Title: Sus scrofa WASL (Neural Wiskott-Aldrich syndrome protein)

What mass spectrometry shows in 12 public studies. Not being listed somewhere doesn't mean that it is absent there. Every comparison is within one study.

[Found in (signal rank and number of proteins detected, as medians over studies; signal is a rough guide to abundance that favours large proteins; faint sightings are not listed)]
- pancreatic ductal organoids: rank 1700 of 8300 (1 study)
- cerebral cortex: rank 1400 of 4600 (1 study)
- caudate nucleus: rank 1700 of 5100 (1 study)
- pancreas: rank 2000 of 6900 (1 study)
- pituitary gland: rank 2500 of 6400 (1 study)
- longissimus dorsi muscle: rank 2500 of 5100 (1 study)
- left atrium: rank 2600 of 5200 (1 study)
- right atrium: rank 2600 of 5200 (1 study)
- left ventricle: rank 2600 of 5000 (1 study)
- kidney: rank 2300 of 3300 (1 study)
- right ventricle: rank 2900 of 5000 (1 study)
- lung: rank 2700 of 4600 (1 study)
- liver: rank 3100 of 5600 (1 study)
- anterior pituitary cells: rank 3600 of 6400 (1 study)
- lung: rank 3900 of 6100 (1 study)
- endometrium: rank 3600 of 5100 (1 study)

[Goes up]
- 6 months vs 0 months old, small-body Lijiang pigs — longissimus dorsi muscle of small-body Lijiang pigs — 1.5x (n=3)